# stt4 – 1-phosphatidylinositol 4-kinase in Neurospora crassa

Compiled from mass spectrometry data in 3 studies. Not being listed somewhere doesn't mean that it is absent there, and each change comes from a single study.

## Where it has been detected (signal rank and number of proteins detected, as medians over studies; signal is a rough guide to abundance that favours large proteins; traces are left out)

- mycelium	rank 970 of 3600 (1 study)
- conidia	rank 1100 of 3600 (1 study)
- cultured cells	rank 1200 of 3200 (2 studies)